## RHTO_04183 – Serine/threonine-protein phosphatase 2A activator, Rhodotorula toruloides [M7XHM1]

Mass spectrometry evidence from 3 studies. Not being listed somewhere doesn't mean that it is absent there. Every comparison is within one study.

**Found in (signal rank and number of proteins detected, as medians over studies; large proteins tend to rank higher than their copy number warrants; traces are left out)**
- cultured cells | no. 360 of 2800 (3 studies, 330 to 680)

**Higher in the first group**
- 120 h stationary phase vs 48 h exponential phase, in Rhodotorula toruloides cells grown on xylose in batch bioreactors: 2.4-fold (n=3)
- 168 h late stationary phase vs 48 h exponential phase, in Rhodotorula toruloides cells grown on xylose in batch bioreactors: 2.1-fold (n=3)